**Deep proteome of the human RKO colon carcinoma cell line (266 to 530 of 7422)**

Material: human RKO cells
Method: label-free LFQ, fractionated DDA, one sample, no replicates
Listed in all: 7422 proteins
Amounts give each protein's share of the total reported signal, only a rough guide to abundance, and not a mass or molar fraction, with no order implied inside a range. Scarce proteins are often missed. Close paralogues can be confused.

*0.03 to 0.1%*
symbol	name
A0A384N6B9	Epididymis secretory sperm binding protein
AARS1	Alanine--tRNA ligase, cytoplasmic
ABCE1	ATP-binding cassette sub-family E member 1
ACTC1/ACTA1	Actin, alpha cardiac muscle 1
ACTR3	Actin-related protein 3
AHSA1	Activator of 90 kDa heat shock protein ATPase homolog 1
AK1	Adenylate kinase isoenzyme 1
ALDH2	Aldehyde dehydrogenase, mitochondrial
ANP32A	Acidic leucine-rich nuclear phosphoprotein 32 family member A
ANP32B	Acidic leucine-rich nuclear phosphoprotein 32 family member B
ANXA6	Annexin
APEX1	DNA repair nuclease/redox regulator APEX1
API5	Apoptosis inhibitor 5
ARF1	ADP-ribosylation factor 1
ARHGDIA	Rho GDP-dissociation inhibitor 1
ARPC2	Actin-related protein 2/3 complex subunit 2
ATP2A2	Sarcoplasmic/endoplasmic reticulum calcium ATPase 2
B2RCM3	Calpain-2 catalytic subunit
B4E0X8	Far upstream element-binding protein 1
BANF1	Barrier-to-autointegration factor
BSG	Basigin
BZW2	eIF5-mimic protein 1
C1QBP	Complement component 1 Q subcomponent-binding protein, mitochondrial
CAD	Multifunctional protein CAD
CALU	Calumenin
CAPZA1	F-actin-capping protein subunit alpha-1
CAPZB	F-actin-capping protein subunit beta
CBR1	Carbonyl reductase [NADPH] 1
CBX3	Chromobox protein homolog 3
CCAR2	Cell cycle and apoptosis regulator protein 2
CDC37	Hsp90 co-chaperone Cdc37
CHD4	Chromodomain-helicase-DNA-binding protein 4
CLUH	Clustered mitochondria protein homolog
COPA	Coatomer subunit alpha
COPB1	Coatomer subunit beta
COPG1	Coatomer subunit gamma-1
COX4I1	Cytochrome c oxidase subunit 4 isoform 1, mitochondrial
CPNE3	Copine-3
CS	Citrate synthase, mitochondrial
CSDE1	Cold shock domain-containing protein E1
CSNK2A1/CSNK2A3	Casein kinase II subunit alpha
CTTN	Src substrate cortactin
DBN1	Drebrin
DDB1	DNA damage-binding protein 1
DDX1	ATP-dependent RNA helicase DDX1
DDX6	Probable ATP-dependent RNA helicase DDX6
DLD	Dihydrolipoyl dehydrogenase, mitochondrial
DNAJA1	DnaJ homolog subfamily A member 1
DNAJB1	DnaJ homolog subfamily B member 1
DNMT1	DNA (cytosine-5)-methyltransferase 1
DUT	Deoxyuridine 5'-triphosphate nucleotidohydrolase, mitochondrial
ECPAS	Proteasome adapter and scaffold protein ECM29
EIF2S3/EIF2S3B	Eukaryotic translation initiation factor 2 subunit 3
EIF3D	Eukaryotic translation initiation factor 3 subunit D
EIF3E	Eukaryotic translation initiation factor 3 subunit E
EIF3F	Eukaryotic translation initiation factor 3 subunit F
EIF3I	Eukaryotic translation initiation factor 3 subunit I
EIF3L	Eukaryotic translation initiation factor 3 subunit L
EIF4A3	Eukaryotic initiation factor 4A-III
EIF4B	Eukaryotic translation initiation factor 4B
EIF4H	Eukaryotic translation initiation factor 4H
EIF5B	Eukaryotic translation initiation factor 5B
EIF6	Eukaryotic translation initiation factor 6
ELOB	Elongin-B
ELOC	Elongin-C
EPB41L2	Band 4.1-like protein 2
ERH	Enhancer of rudimentary homolog
ERP44	Endoplasmic reticulum resident protein 44
ESYT1	Extended synaptotagmin-1
ETF1	Eukaryotic peptide chain release factor subunit 1
EZR	Ezrin
FARSB	Phenylalanine--tRNA ligase beta subunit
FH	Fumarate hydratase, mitochondrial
GARS1	Glycine--tRNA ligase
GART	Trifunctional purine biosynthetic protein adenosine-3
GEMIN5	Gem-associated protein 5
GFPT1	Glutamine--fructose-6-phosphate aminotransferase [isomerizing] 1
GLRX	Glutaredoxin-1
GLRX3	Glutaredoxin-3
GLUD1	Glutamate dehydrogenase 1, mitochondrial
GMPS	GMP synthase [glutamine-hydrolyzing]
GNB2	Guanine nucleotide-binding protein G(I)/G(S)/G(T) subunit beta-2
GTPBP4	GTP-binding protein 4
H2AZ2/H2AZ1	Histone H2A.V
HADHA	Trifunctional enzyme subunit alpha, mitochondrial
HADHB	Trifunctional enzyme subunit beta, mitochondrial
HARS1	Histidine--tRNA ligase, cytoplasmic
HINT1	Adenosine 5'-monophosphoramidase HINT1
HK1	Hexokinase-1
HNRNPA0	Heterogeneous nuclear ribonucleoprotein A0
HNRNPA3	Heterogeneous nuclear ribonucleoprotein A3
HNRNPAB	Heterogeneous nuclear ribonucleoprotein A/B
HNRNPDL	Heterogeneous nuclear ribonucleoprotein D-like
HNRNPF	Heterogeneous nuclear ribonucleoprotein F
HSPA4L	Heat shock 70 kDa protein 4L
HSPA6/HSPA7	Heat shock 70 kDa protein 6
HSPH1	Heat shock protein 105 kDa
HUWE1	E3 ubiquitin-protein ligase HUWE1
HYOU1	Hypoxia up-regulated protein 1
IFI16	Gamma-interferon-inducible protein 16
ILF2	Interleukin enhancer-binding factor 2
IPO4	Importin-4
IPO5	Importin-5
KARS1	Lysine--tRNA ligase
KHDRBS1	KH domain-containing, RNA-binding, signal transduction-associated protein 1
KTN1	Kinectin
LAP3	Cytosol aminopeptidase
LARP1	La-related protein 1
LARS1	Leucine--tRNA ligase, cytoplasmic
LMNB2	Lamin-B2
LRRC59	Leucine-rich repeat-containing protein 59
LTA4H	Leukotriene A-4 hydrolase
MACROH2A1	Core histone macro-H2A.1
MAP4	Microtubule-associated protein
MAPRE1	Microtubule-associated protein RP/EB family member 1
MARS1	Methionine--tRNA ligase, cytoplasmic
MCM2	DNA replication licensing factor MCM2
MCM5	DNA replication licensing factor MCM5
MCM7	DNA replication licensing factor MCM7
MDH1	Malate dehydrogenase, cytoplasmic
MIF	Macrophage migration inhibitory factor
MTAP	S-methyl-5'-thioadenosine phosphorylase
MTDH	Protein LYRIC
MYBBP1A	Myb-binding protein 1A
MYL12B/MYL12A	Myosin regulatory light chain 12B
MYL6	Myosin light polypeptide 6
MYL6B	Myosin light chain 6B
NAA15	N-alpha-acetyltransferase 15, NatA auxiliary subunit
NACA	Nascent polypeptide-associated complex subunit alpha, muscle-specific form
NAMPT	Nicotinamide phosphoribosyltransferase
NARS1	Asparagine--tRNA ligase, cytoplasmic
NOP2	28S rRNA (cytosine(4447)-C(5))-methyltransferase
NOP58	Nucleolar protein 58
NPEPPS	Puromycin-sensitive aminopeptidase
NSFL1C	NSFL1 cofactor p47
NSUN2	RNA cytosine C(5)-methyltransferase NSUN2
NUDT5	ADP-sugar pyrophosphatase
NUMA1	
NUP93	Nuclear pore complex protein Nup93
OLA1	Obg-like ATPase 1
OTUB1	Ubiquitin thioesterase OTUB1
PABPC4	Polyadenylate-binding protein
PAICS	Bifunctional phosphoribosylaminoimidazole carboxylase/phosphoribosylaminoimidazole succinocarboxamide synthetase
PAK2	Serine/threonine-protein kinase PAK 2
PDCD6IP	Programmed cell death 6-interacting protein
PEDS1-UBE2V1	HCG2044781
PFAS	Phosphoribosylformylglycinamidine synthase
PFKM	ATP-dependent 6-phosphofructokinase, muscle type
PHGDH	D-3-phosphoglycerate dehydrogenase
PNP	Purine nucleoside phosphorylase
PRDX3	Thioredoxin-dependent peroxide reductase, mitochondrial
PRDX4	Peroxiredoxin-4
PSMA1	Proteasome subunit alpha type-1
PSMA3	Proteasome subunit alpha type-3
PSMA5	Proteasome subunit alpha type-5
PSMA6	Proteasome subunit alpha type-6
PSMA7	Proteasome subunit alpha type-7
PSMB5	Proteasome subunit beta type-5
PSMC4	26S proteasome regulatory subunit 6B
PSMC5	26S proteasome regulatory subunit 8
PSMD1	26S proteasome non-ATPase regulatory subunit 1
PSMD13	26S proteasome non-ATPase regulatory subunit 13
PSMD3	26S proteasome non-ATPase regulatory subunit 3
PSMD5	26S proteasome non-ATPase regulatory subunit 5
PSME1	Proteasome activator complex subunit 1
PSME3	Proteasome activator complex subunit 3
PTGES3	Prostaglandin E synthase 3
Q53FT8	Proteasome subunit beta type
Q9NXW1	Translationally-controlled tumor protein
QARS1	Glutamine--tRNA ligase
RAB11B	Ras-related protein Rab-11B
RAB1B	Ras-related protein Rab-1B
RAB7A	Ras-related protein Rab-7a
RAD23B	UV excision repair protein RAD23 homolog B
RANBP2	E3 SUMO-protein ligase RanBP2
RANGAP1	Ran GTPase-activating protein 1
RARS1	Arginine--tRNA ligase, cytoplasmic
RBBP4	Histone-binding protein RBBP4
RBBP7	Histone-binding protein RBBP7
RBM14	RNA-binding protein 14
RBM8A	RNA-binding protein 8A
RBMX	RNA-binding motif protein, X chromosome
RCC1	Regulator of chromosome condensation
RNH1	Ribonuclease inhibitor
RPL13A	Large ribosomal subunit protein uL13
RPL14	Large ribosomal subunit protein eL14
RPL18A	Large ribosomal subunit protein eL20
RPL23	Large ribosomal subunit protein uL14
RPL24	Large ribosomal subunit protein eL24
RPL28	Large ribosomal subunit protein eL28
RPL29	Large ribosomal subunit protein eL29
RPL31	Large ribosomal subunit protein eL31
RPL32	Large ribosomal subunit protein eL32
RPL34	Large ribosomal subunit protein eL34
RPL35A	Large ribosomal subunit protein eL33
RPL9	Large ribosomal subunit protein uL6
RPS10-NUDT3	Small ribosomal subunit protein eS10
RPS13	Small ribosomal subunit protein uS15
RPS15A	Small ribosomal subunit protein uS8
RPS21	Small ribosomal subunit protein eS21
RPS23	Small ribosomal subunit protein uS12
RPS26	Small ribosomal subunit protein eS26
RPS27	Small ribosomal subunit protein eS27
RPS28	Small ribosomal subunit protein eS28
RPS7	Small ribosomal subunit protein eS7
RRBP1	Ribosome-binding protein 1
RTCB	RNA-splicing ligase RtcB homolog
RTN4	Reticulon-4
RUVBL1	RuvB-like 1
RUVBL2	RuvB-like 2
S100A11	Protein S100-A11
S100A13	Protein S100-A13
S100A16	Protein S100-A16
SAFB	Scaffold attachment factor B1
SF3A1	Splicing factor 3A subunit 1
SF3B2	Splicing factor 3B subunit 2
SFN	14-3-3 protein sigma
SLC3A2	Amino acid transporter heavy chain SLC3A2
SMARCA5	SWI/SNF-related matrix-associated actin-dependent regulator of chromatin subfamily A member 5
SMC4	Structural maintenance of chromosomes protein 4
SNRNP70	U1 small nuclear ribonucleoprotein 70 kDa
SNRPD2	Small nuclear ribonucleoprotein Sm D2
SRRM2	Serine/arginine repetitive matrix protein 2
SRRT	Serrate RNA effector molecule homolog
SRSF2	Serine/arginine-rich splicing factor 2
SRSF3	Serine/arginine-rich splicing factor 3
SRSF6	Serine/arginine-rich splicing factor 6
SRSF7	Serine/arginine-rich splicing factor 7
SSBP1	Single-stranded DNA-binding protein, mitochondrial
SSRP1	FACT complex subunit SSRP1
ST13/ST13P5	Hsc70-interacting protein
STAU1	Double-stranded RNA-binding protein Staufen homolog 1
STMN1	Stathmin
STRAP	Serine-threonine kinase receptor-associated protein
SUPT16H	FACT complex subunit SPT16
SYNCRIP	Heterogeneous nuclear ribonucleoprotein Q
TARS1	Threonine--tRNA ligase 1, cytoplasmic
TBCA	Tubulin-specific chaperone A
TCOF1	Treacle protein
TFRC	Transferrin receptor protein 1
THRAP3	Thyroid hormone receptor-associated protein 3
TMPO	Lamina-associated polypeptide 2, isoform alpha
TMSB10	Thymosin beta-10
TNPO1	Transportin-1
TOMM34	Mitochondrial import receptor subunit TOM34
TPD52L2	Tumor protein D54
TPM4	Tropomyosin alpha-4 chain
TPR	Nucleoprotein TPR
TPT1	Translationally-controlled tumor protein
TXNDC17	Thioredoxin domain-containing protein 17
TXNDC5	Thioredoxin domain-containing protein 5
U2AF2	Splicing factor U2AF 65 kDa subunit
UBE2N/UBE2NL	Ubiquitin-conjugating enzyme E2 N
UBR4	E3 ubiquitin-protein ligase UBR4
UPF1	Regulator of nonsense transcripts 1
UPP1	Uridine phosphorylase 1
USP14	Ubiquitin carboxyl-terminal hydrolase 14
USP5	Ubiquitin carboxyl-terminal hydrolase 5
USP7	Ubiquitin carboxyl-terminal hydrolase 7
VCL	Vinculin
VDAC2	Non-selective voltage-gated ion channel VDAC2
WDR1	WD repeat-containing protein 1
XPO1	Exportin-1
YARS1	Tyrosine--tRNA ligase, cytoplasmic
YWHAB	14-3-3 protein beta/alpha